Title: Glis3, Zinc finger protein GLIS3 in Mus musculus

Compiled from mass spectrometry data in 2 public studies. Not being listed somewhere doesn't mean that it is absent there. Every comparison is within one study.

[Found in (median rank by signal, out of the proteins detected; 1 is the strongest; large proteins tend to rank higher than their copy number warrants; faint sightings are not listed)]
• round spermatids: rank 4100 of 7000 (1 study)

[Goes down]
• early pachytene vs zygotene spermatocytes [sorted male germ cells from mouse testis]: 8.7-fold (n=3)

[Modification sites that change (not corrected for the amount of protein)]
• S188 phosphorylation (Q6XP49): HBSS starvation (1 h) vs fed DMEM, in ULK1-re-expressing cells [ULK1/ULK2 double knockout mouse embryonic fibroblasts]: 1.9-fold lower (n=5)